## Plasmodium berghei PBANKA_1226600 (tubulin gamma chain, putative)

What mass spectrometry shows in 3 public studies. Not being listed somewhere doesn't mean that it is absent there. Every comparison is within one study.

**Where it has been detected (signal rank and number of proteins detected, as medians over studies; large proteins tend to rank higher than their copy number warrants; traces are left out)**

- schizonts	rank 400 of 1800 (1 study)
- zygotes	rank 710 of 1200 (1 study)

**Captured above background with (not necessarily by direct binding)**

- anti-RFP pull-downs from Plasmodium berghei ANKA gametocytes | mCherry-PP1c pull-down vs wild-type control pull-down | 2.3x (n=5)
- anti-RFP pull-downs from Plasmodium berghei ANKA schizonts | mCherry-PP1c pull-down vs wild-type control pull-down | 2.2x (n=5)